== Homo sapiens Sorbin and SH3 domain-containing protein 2 (SORBS2) (entries 1 to 277 of 555) ==

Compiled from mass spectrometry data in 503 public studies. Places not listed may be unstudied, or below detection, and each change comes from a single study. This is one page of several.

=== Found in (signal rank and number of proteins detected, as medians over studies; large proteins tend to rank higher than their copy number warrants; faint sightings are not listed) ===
* interventricular septum	#58 of 5400 (1 study)
* cardiac organoids	#72 of 5200 (2 studies, 40 to 100)
* iPSC-derived cardiomyocytes	#100 of 6000 (7 studies, 56 to 1700)
* left ventricle	#99 of 5000 (5 studies, 54 to 220)
* heart	#120 of 2400 (6 studies, 51 to 210)
* heart left ventricle	#140 of 3100 (5 studies, 100 to 240)
* left atrial appendage	#120 of 2200 (1 study)
* iPSC-derived retinal pigment epithelium	#260 of 7600 (1 study)
* myocardium	#160 of 2800 (1 study)
* femoral artery	#200 of 3600 (1 study)
* spleen	#190 of 3200 (1 study)
* right atrium	#280 of 5200 (2 studies, 240 to 310)
* umbilical artery	#86 of 500 (1 study)
* left ventricle myocardium	#200 of 2700 (3 studies, 69 to 570)
* adrenal gland	#320 of 6300 (3 studies, 220 to 360)
* iPSC-derived endothelial cells	#330 of 6700 (1 study)
* left atrium	#310 of 5300 (1 study)
* thoracic aorta	#350 of 6800 (1 study)
* nasal mucosa	#280 of 4000 (1 study)
* coronary artery	#130 of 880 (1 study)
* right atrial appendage	#290 of 3900 (1 study)
* glioma stem cells	#340 of 5300 (2 studies, 250 to 420)
* iPSC-derived astrocytes (Homo sapiens with JC polyomavirus)	#430 of 7600 (1 study)
* bone marrow mesenchymal stromal cells	#340 of 4800 (2 studies, 310 to 370)
* exocrine pancreas parenchyma	#390 of 5900 (1 study)
* dermal lymphatic endothelial cells	#360 of 4600 (1 study)
* infrarenal aorta	#280 of 2300 (1 study)
* carotid atherosclerotic plaque	#340 of 3000 (2 studies, 170 to 520)
* pancreatic islets	#440 of 4700 (3 studies, 350 to 1100)
* stem cell-derived cardiomyocyte aggregates	#410 of 4000 (1 study)
* intracranial artery	#130 of 420 (1 study)
* pancreatic neuroendocrine neoplasm	#550 of 7000 (1 study)
* paraganglioma	#400 of 3500 (1 study)
* D283 Med cells	#680 of 9600 (1 study)
* exocrine pancreas	#530 of 5800 (2 studies, 490 to 570)
* cerebral arteries	#160 of 430 (1 study)
* carotid artery	#370 of 2200 (1 study)
* granulosa cells	#510 of 4000 (4 studies, 440 to 660)
* dermal microvascular endothelial cells	#660 of 6500 (1 study)
* chorionic villus	#210 of 680 (1 study)
* glioblastoma stem cells	#460 of 2900 (2 studies, 300 to 610)
* iPSC-derived cardioids	#590 of 4600 (1 study)
* inner foreskin	#210 of 580 (1 study)
* astrocytes (Homo sapiens with Human immunodeficiency virus 1 with Severe acute respiratory syndrome coronavirus 2)	#660 of 5600 (1 study)
* prefrontal cortex	#830 of 8500 (1 study)
* pancreatic tumor	#820 of 8200 (2 studies, 730 to 910)
* primary hepatocytes	#660 of 5400 (2 studies, 600 to 730)
* outer foreskin	#220 of 600 (1 study)
* breast	#710 of 5900 (3 studies, 560 to 2000)
* pancreas	#590 of 3600 (6 studies, 340 to 1400)
* cartilage chondrocytes	#550 of 3100 (1 study)
* blood outgrowth endothelial cells	#910 of 8300 (1 study)
* colon submucosa/wall	#560 of 3000 (1 study)
* liver endothelial cells	#940 of 8400 (1 study)
* meninges	#540 of 2800 (2 studies, 140 to 940)
* adrenal medulla	#510 of 2400 (1 study)
* cardiac endothelial cells	#960 of 8400 (1 study)
* cardiac microtissue	#620 of 3300 (1 study)
* synovial membrane	#910 of 7000 (1 study)
* muscle-tendon tissue	#600 of 3000 (1 study)
* urinary bladder	#740 of 4600 (1 study)
* fibroblastic foci	#570 of 2700 (1 study)
* DKFZ-BT40 cells	#830 of 5600 (1 study)
* right ventricle myocardium	#580 of 2600 (1 study)
* glomeruli	#450 of 1600 (3 studies, 240 to 700)
* endothelial colony forming cells	#1000 of 8300 (1 study)
* retinal pigment epithelium	#960 of 7100 (1 study)
* astrocytes (Homo sapiens with Severe acute respiratory syndrome coronavirus 2)	#850 of 5600 (1 study)
* glomerulus	#490 of 1800 (4 studies, 230 to 600)
* kidney tubules	#810 of 5000 (1 study)
* liver spheroids	#720 of 3700 (2 studies, 540 to 910)
* testis	#910 of 5700 (1 study)
* cardiac fibroblasts	#690 of 3200 (2 studies, 670 to 720)
* BT40 cells	#850 of 4600 (1 study)
* thyroid	#560 of 1900 (3 studies, 550 to 1000)
* internal thoracic artery endothelial cells	#710 of 3000 (1 study)
* hepatocytes	#780 of 3500 (7 studies, 540 to 1400)
* liver	#920 of 4700 (20 studies, middle half 780 to 1200)
* astrocytes	#1000 of 5600 (1 study)
* endothelial cells	#880 of 4300 (1 study)
* Hs 578T cells	#1000 of 5600 (2 studies, 930 to 1100)
* pancreatic stroma	#1000 of 5300 (1 study)
* perirhinal cortex	#980 of 4900 (1 study)
* tumor	#1100 of 6200 (1 study)
* craniopharyngioma	#860 of 3600 (1 study)
* kidney tubulointerstitium	#1200 of 6800 (1 study)
* placental villi	#840 of 3200 (1 study)
* synovial fibroblasts	#950 of 4100 (2 studies, 570 to 1300)
* dental pulp	#440 of 870 (1 study)
* prostate	#760 of 2500 (4 studies, 310 to 1700)
* placenta	#680 of 2000 (2 studies, 510 to 850)
* metastatic pancreatic ductal adenocarcinoma tumor	#1300 of 7000 (1 study)
* visceral adipose tissue	#790 of 2500 (1 study)
* colon	#1100 of 4300 (7 studies, 120 to 1900)
* low-grade serous ovarian carcinoma cell lines	#1200 of 5500 (1 study)
* placental villi (Homo sapiens with Zika virus)	#910 of 3200 (1 study)
* olfactory mucosa	#940 of 3300 (1 study)
* neural retina	#460 of 810 (1 study)
* arterial media	#420 of 670 (1 study)
* valve interstitial cells	#1400 of 7600 (1 study)
* premotor cortex	#1000 of 3700 (1 study)
* entorhinal cortex	#1100 of 4800 (1 study)
* anus	#860 of 2600 (1 study)
* hepatocyte spheroids	#980 of 3200 (3 studies, 520 to 1000)
* motor cortex	#960 of 3000 (1 study)
* myoblasts	#1000 of 3400 (1 study)
* CHLA-266 cells	#920 of 2700 (1 study)
* thyroid gland	#1100 of 4100 (2 studies, 990 to 1300)
* mitral valve	#770 of 1900 (2 studies, 490 to 1000)
* liver sinusoidal endothelial cells	#1500 of 6800 (1 study)
* hippocampus	#1200 of 4200 (3 studies, 1100 to 2200)
* myoblasts (Homo sapiens with Zika virus)	#1000 of 3300 (1 study)
* seminal vesicle	#800 of 1800 (1 study)
* iPSC-derived neural cells	#1700 of 8300 (1 study)
* colon mucosa	#1100 of 3700 (4 studies, 750 to 2100)
* mesenchymal stem cells	#1500 of 6300 (3 studies, 1100 to 3600)
* coronary artery endothelial cells	#1200 of 3900 (4 studies, 630 to 2400)
* bile duct	#1300 of 4600 (1 study)
* kidney cortex	#1300 of 4600 (2 studies, 1200 to 1400)
* osteoblasts	#1600 of 7100 (1 study)
* TT cells	#1700 of 8100 (1 study)
* HPAC cells	#960 of 2400 (3 studies, 630 to 1400)
* iPSC-derived astrocytes	#1600 of 6800 (4 studies, 840 to 3300)
* pericytes	#1600 of 6500 (1 study)
* hCMEC/D3 cells	#1500 of 5500 (2 studies, 440 to 2500)
* cerebral cortex	#1500 of 5500 (5 studies, 720 to 3000)
* kidney endothelial cells	#1800 of 8500 (1 study)
* trigeminal ganglion	#960 of 2300 (1 study)
* neuroepithelial stem cells	#1100 of 3200 (1 study)
* luminal progenitor cells	#1600 of 5800 (1 study)
* neural stem cells	#1900 of 8400 (2 studies, 1100 to 2700)
* iPSC-derived cardiac cells	#1700 of 6800 (1 study)
* white matter	#1700 of 6900 (1 study)
* kidney	#1200 of 3200 (7 studies, 460 to 1800)
* lung	#1200 of 3100 (7 studies, 320 to 2300)
* pericytes (Homo sapiens with Human immunodeficiency virus 1 with Severe acute respiratory syndrome coronavirus 2)	#1700 of 6500 (1 study)
* sural nerve	#650 of 920 (1 study)
* pericytes (Homo sapiens with Severe acute respiratory syndrome coronavirus 2)	#1700 of 6500 (1 study)
* lung endothelial cells	#2000 of 8500 (1 study)
* DKFZ-BT66 cells	#1600 of 5700 (1 study)
* articular chondrocytes	#1900 of 7200 (1 study)
* appendix	#990 of 2000 (1 study)
* H4 neuroglioma cells	#1300 of 3500 (1 study)
* occipital artery	#1500 of 4200 (1 study)
* embryonic stem cells	#2200 of 9300 (2 studies, 2100 to 2300)
* lymph node perfusate	#880 of 1500 (1 study)
* frontal cortex	#1600 of 5100 (2 studies, 1100 to 2200)
* GP2d cells	#1800 of 6200 (1 study)
* esophagus	#1800 of 5800 (3 studies, 1100 to 3700)
* retina	#1500 of 4100 (2 studies, 1300 to 1700)
* A375 cells	#2000 of 6800 (7 studies, 1000 to 4300)
* coronary artery smooth muscle cells	#1500 of 3600 (2 studies, 1300 to 1600)
* brain endothelial cells	#2200 of 8500 (1 study)
* aortic endothelial cells	#1900 of 6100 (2 studies, 1000 to 2800)
* small airway	#1300 of 2600 (1 study)
* kidney organoids	#1600 of 4200 (1 study)
* MEL202 R625G-DEG cells	#2200 of 7900 (1 study)
* bone marrow mesenchymal progenitor cells	#1500 of 3500 (1 study)
* skeletal muscle myotubes	#1500 of 3400 (2 studies, 1200 to 1700)
* liver metastasis	#2100 of 7000 (1 study)
* kidney tubular epithelial cells	#2400 of 9200 (1 study)
* iPSC-derived myoblasts	#1900 of 5700 (1 study)
* U-87 MG cells	#2300 of 7900 (2 studies, 2100 to 2500)
* temporal cortex	#1800 of 4800 (2 studies)
* aortic smooth muscle cells	#1900 of 5300 (1 study)
* mural thrombus	#1100 of 1700 (1 study)
* epithelium overlying fibroblastic foci	#1400 of 2500 (1 study)
* HUVEC	#2400 of 7500 (4 studies, 1600 to 3100)
* LS180 cells	#2800 of 11000 (1 study)
* skeletal muscle	#1800 of 4200 (5 studies, 650 to 2100)
* medulloblastoma	#2500 of 8200 (1 study)
* medulloblastoma tumor	#2500 of 8300 (1 study)
* soleus muscle	#1900 of 4700 (2 studies, 1800 to 2100)
* ovarian carcinoma	#1900 of 4400 (1 study)
* colorectal tumor	#2200 of 6100 (3 studies, 1900 to 2400)
* honeycomb cyst airway	#1700 of 3500 (1 study)
* dorsolateral prefrontal cortex	#1500 of 2800 (1 study)
* MelJuso cells	#1700 of 3400 (1 study)
* iPSC-derived neuronal cells	#2500 of 7600 (1 study)
* brain microvascular endothelial cells	#2100 of 4900 (5 studies, 1800 to 2400)
* umbilical vein endothelial cells	#2300 of 6200 (2 studies, 1400 to 3300)
* stem cell-derived islets	#2000 of 4700 (1 study)
* skin	#1900 of 3700 (7 studies, 390 to 3000)
* SK-N-BE(2) cells	#2300 of 5600 (1 study)
* oral squamous cell carcinoma	#2100 of 4600 (1 study)
* ARPE-19 cells	#2500 of 6600 (2 studies, 2000 to 3100)
* aortic valve	#1900 of 3800 (1 study)
* myotubes	#1900 of 3700 (2 studies, 750 to 3000)
* middle temporal gyrus	#1800 of 3200 (1 study)
* CA1 region of hippocampus	#2300 of 5300 (1 study)
* HepaRG cells	#1500 of 2200 (1 study)
* K029A cells	#2600 of 6300 (1 study)
* pleura	#2400 of 5500 (1 study)
* SK-MEL-239 cells	#2200 of 4700 (1 study)
* SU.86.86 cells	#2900 of 7900 (1 study)
* melanoma	#2500 of 6100 (2 studies, 2000 to 3100)
* colon organoids	#2800 of 7500 (1 study)
* LPS141 cells	#2700 of 6600 (1 study)
* prostate cancer organoids	#2800 of 7100 (1 study)
* HT-1080 cells	#3000 of 8200 (3 studies, 2900 to 4300)
* SUM159PT cells	#2600 of 6000 (4 studies, 2400 to 3400)
* breast tumor	#2400 of 4900 (3 studies, 1400 to 3100)
* glioblastoma cells	#2900 of 7200 (3 studies, 1900 to 3900)
* midbrain organoids	#2700 of 6300 (1 study)
* hTERT RPE-1 cells	#2900 of 7100 (1 study)
* iris	#1800 of 2800 (1 study)
* colorectal adenoma	#2600 of 5200 (2 studies, 2400 to 2700)
* Caco-2 cells (Homo sapiens with Severe acute respiratory syndrome coronavirus 2)	#2600 of 5200 (1 study)
* lung tumor	#2900 of 6600 (3 studies, 2100 to 3400)
* foreskin fibroblasts	#3400 of 9000 (1 study)
* SW480 cells	#3300 of 8500 (2 studies, 3200 to 3400)
* iPSC-derived neurons	#3000 of 6900 (3 studies, 2800 to 3400)
* temporal artery	#2300 of 4200 (1 study)
* brainstem	#2300 of 4000 (1 study)
* ovarian tumor	#3100 of 7300 (3 studies, 1500 to 3600)
* brain	#2600 of 5100 (3 studies, 1100 to 3000)
* cortical organoids	#2900 of 6100 (1 study)
* sensorimotor cortex	#2100 of 3200 (1 study)
* cerebral organoids	#3100 of 7200 (4 studies, 1400 to 4300)
* endometrium	#2300 of 4000 (1 study)
* OCI-Ly1 cells	#3300 of 7900 (1 study)
* Merkel cell carcinoma xenograft tumor (Homo sapiens with Mus musculus)	#3900 of 11000 (1 study)
* SKOV3-IP1 cells	#3000 of 6300 (1 study)
* KURAMOCHI cells	#2700 of 5100 (1 study)
* CaOV3 cells	#2700 of 5000 (1 study)
* glioblastoma tumor	#2100 of 3100 (1 study)
* colorectal cancer organoids	#3000 of 6400 (1 study)
* T47D cells	#2300 of 3700 (2 studies, 1700 to 2800)
* HepG2 cells	#3300 of 7700 (13 studies, middle half 2500 to 3900)
* NCI-H292 cells	#3000 of 6000 (1 study)
* SK-N-BE(2) cells (Homo sapiens with Human alphaherpesvirus 3)	#2900 of 5600 (1 study)
* olfactory bulb	#2200 of 3300 (1 study)
* ovarian clear cell carcinoma cells	#3000 of 6100 (1 study)
* cerebellum	#2400 of 3800 (1 study)
* MDA-MB-231 cells	#3100 of 6300 (10 studies, middle half 2400 to 3500)
* differentiated neurons	#2200 of 3200 (1 study)
* hepatic stellate cells	#3100 of 6400 (1 study)
* pheochromocytoma cells	#2400 of 3600 (1 study)
* BE(2)-C cells	#3400 of 7400 (1 study)
* LM2 cells	#3400 of 7400 (1 study)
* bone marrow mesenchymal stem cells	#3000 of 5500 (2 studies, 2400 to 3500)
* induced neurons	#3500 of 7600 (3 studies, 2500 to 4000)
* bronchial epithelial cells	#2500 of 3700 (1 study)
* substantia nigra	#2900 of 5000 (2 studies, 2400 to 3400)
* brain organoids (Homo sapiens with Oropouche virus)	#3000 of 5200 (1 study)
* neurons	#3200 of 5800 (1 study)
* Ishikawa cells	#2600 of 3900 (1 study)
* SW1990 cells	#3500 of 7000 (1 study)
* VL-17A cells	#3300 of 6100 (1 study)
* Calu-3 cells (Homo sapiens with Severe acute respiratory syndrome coronavirus 2)	#3600 of 7400 (3 studies, 3100 to 5200)
* double-positive cells	#3200 of 5800 (1 study)
* MCF10A cells	#3800 of 7800 (2 studies, 3600 to 3900)
* LS174T cells	#3300 of 6000 (1 study)
* SK-MEL-147 cells	#3800 of 8000 (1 study)
* anterior lens capsule	#3200 of 5500 (1 study)
* VCaP cells	#3600 of 7100 (1 study)
* A375R cells	#3200 of 5600 (1 study)
* gastric cancer cell lines	#3800 of 7500 (1 study)
* lentoid bodies	#4100 of 8700 (1 study)
* LM3 cells	#3200 of 5300 (1 study)
* MAST109 cells	#4100 of 8700 (1 study)
* tonsil	#3100 of 5000 (1 study)
* BT-549 cells	#3100 of 4800 (1 study)
* head and neck squamous cell carcinoma tumor	#4300 of 9200 (1 study)
* colon goblet cells	#3700 of 6800 (1 study)
* induced pluripotent stem cells	#3900 of 7500 (6 studies, 2700 to 4600)
* Ramos cells	#3700 of 6700 (2 studies, 3200 to 4200)
* lung microvascular endothelial cells	#3000 of 4600 (1 study)
* iPSC-derived cortical neurons	#3300 of 5500 (2 studies, 2800 to 3800)
* embryoid bodies	#3800 of 7200 (1 study)
* HepAD38 cells	#3000 of 4400 (1 study)
* EA.hy926 cells	#4000 of 7900 (2 studies, 2700 to 5300)
* transplanted colon organoids	#3700 of 6700 (1 study)
* DLD-1 cells	#4100 of 8100 (2 studies, 2800 to 5400)
* renal proximal tubular epithelial cells	#4000 of 7500 (1 study)
* giant cell tumor of bone cells	#3900 of 7000 (1 study)
* skull	#3300 of 5100 (1 study)